Title: At1g64330 (At1g64330), Arabidopsis thaliana

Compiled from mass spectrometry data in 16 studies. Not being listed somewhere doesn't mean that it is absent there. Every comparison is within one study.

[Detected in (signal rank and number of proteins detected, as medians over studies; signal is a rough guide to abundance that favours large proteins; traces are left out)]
leaf trichomes: #200 of 940 (1 study)
root: #2500 of 7600 (3 studies, 2100 to 3800)
whole plant: #2800 of 8400 (2 studies, 1800 to 3700)
seed: #2900 of 7800 (1 study)
seedling: #2800 of 5600 (6 studies, 2300 to 4100)
cultured cells: #2700 of 5100 (2 studies, 1900 to 3400)
shoot: #3400 of 6100 (2 studies, 3300 to 3400)

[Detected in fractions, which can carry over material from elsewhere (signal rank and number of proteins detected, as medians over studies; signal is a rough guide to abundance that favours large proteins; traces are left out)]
cultured cells, clathrin-coated vesicles: #480 of 3400 (1 study)
leaf, membranes: #470 of 2600 (1 study)

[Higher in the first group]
nitrogen starvation vs control with nitrogen, in atg5 knockout, in Arabidopsis thaliana plants: 2-fold (n=4)
nitrogen starvation vs control with nitrogen, in atg8 nine-gene mutant, in Arabidopsis thaliana plants: 1.7-fold (n=4)

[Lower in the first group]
72 h white light vs 0 h (etiolated), in whole seedlings of Arabidopsis thaliana Col-0 grown 3 days in the dark: 2-fold (n=3)
96 h white light vs 0 h (etiolated), in whole seedlings of Arabidopsis thaliana Col-0 grown 3 days in the dark: 2.2-fold (n=3)

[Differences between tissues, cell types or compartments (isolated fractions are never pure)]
purified trichomes vs trichome-depleted leaf, in Arabidopsis thaliana: 4.7-fold higher (n=4)